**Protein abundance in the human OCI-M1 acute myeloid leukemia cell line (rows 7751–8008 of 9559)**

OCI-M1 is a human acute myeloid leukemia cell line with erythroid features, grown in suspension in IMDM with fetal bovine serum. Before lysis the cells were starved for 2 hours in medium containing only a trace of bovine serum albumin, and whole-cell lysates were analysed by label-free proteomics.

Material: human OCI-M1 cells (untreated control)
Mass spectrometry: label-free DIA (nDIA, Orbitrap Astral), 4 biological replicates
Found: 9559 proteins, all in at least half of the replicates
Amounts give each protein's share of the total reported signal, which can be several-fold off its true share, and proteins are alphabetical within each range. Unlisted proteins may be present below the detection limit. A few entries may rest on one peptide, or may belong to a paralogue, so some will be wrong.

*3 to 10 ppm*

AASDH
ABHD3
ACVR1
ADAT2
ADGRL2
AGTPBP1
ALDH1A3
ALKBH1
ALKBH8
AMACR
AMMECR1L
ANKRD12
ANKRD13B
ANKRD39
AP5B1
ARHGAP27
ARL13B
ARL5A
ARV1
ASB8
ASXL1
ATP13A2
ATP8A1
B4GAT1
B9D2
BBS2
BCL2L2
BCL7A
BDP1
BHLHE41
BLTP1
BMPR1A
BTBD2
BTBD9
C15orf40
C16orf54
C16orf87
CA3
CACHD1
CARD6
CCDC126
CCDC138
CCDC141
CCDC85B
CCP110
CCPG1
CDC25B
CDC6
CDK19
CDK2AP1
CEBPZOS
CENPP
CEP57L1
CEP83
CERS4
CHST10
CHST12
CISH
CNEP1R1
COLGALT2
CSGALNACT2
CTNNAL1
DAPK2
DCAF10
DCUN1D3
DDN
DEAF1
DENND1B
DMTF1
DNASE1L1
DTX2
DUSP19
EGLN1
EGLN2
EME1
ENTR1
EPHA3
ERN1
ESCO1
EURL
EVI5
EXOG
FAAP100
FAM193A
FAM53B
FAM53C
FAM76A
FBXL8
FGF12
GATA2
GGNBP2
GPATCH3
GPBP1
GPD1
GTF2H2C
HAL
HIPK3
HMBOX1
HNMT
HPSE
HS6ST1
HTRA3
HYCC2
IFT140
IFT52
IFT56
IL17RA
INHBE
ITGA8
ITGB3
JARID2
JMJD7
JUN
KAT14
KCTD20
KLHDC2
KLHL8
KRTDAP
L3HYPDH
LANCL3
LCA5
LIMK2
LIPT2
LMBRD2
LNX2
LPIN2
LRCH2
LRRC8B
LTO1
LYL1
MAP3K11
MBOAT1
MCM9
MCPH1
MEF2C
MFSD12
MIDN
MMP2
MPP7
MSANTD3
MTBP
MTMR10
MYO1G
NAA60
NABP1
NAT9
NCOA1
NDEL1
NECTIN1
NEFH
NFIL3
NFXL1
NHERF2
NSD1
OAF
OAS2
OIT3
ORMDL2
ORMDL3
PAGR1
PBLD
PCDH12
PCGF5
PDE3B
PDE4A
PDP2
PHLDA1
PIAS3
PIGQ
PIGW
PITX1
PLPP1
PLXND1
PNPLA7
POLH
POLR3K
POMT1
PRNP
PTOV1
PTP4A1
PTX3
PWWP2B
R3HDM4
RAB11A
RAB3A
RASAL2
RFWD3
RGS20
RPUSD1
RTEL1
RTP4
RUNDC1
SAMD13
SDF2
SECISBP2
SEPTIN5
SERINC3
SESTD1
SFR1
SH2B1
SHQ1
SIMC1
SLC16A9
SLC25A14
SLC25A38
SLC25A51
SLC25A53
SLC26A6
SLC38A10
SLC7A11
SLC8B1
SLX4IP
SMIM26
SNX13
SPOPL
SRD5A3
SS18L2
STARD3
STARD8
STX11
SUOX
SUSD6
SWSAP1
TAF11
TAL1
TCEAL3
TFAP2A
TGIF2
TIFA
TMC6
TMCO6
TMEM143
TMEM154
TMEM237
TMEM248
TMEM273
TPBG
TRAF4
TRIM41
TTC14
TTC3
UNC13A
USP54
WWOX
ZBTB44
ZBTB7A
ZBTB7B
ZKSCAN1
ZNF121
ZNF136
ZNF276
ZNF426
ZNF655
ZNF740
ZNF770
ZSCAN21
ZSWIM7
ZZZ3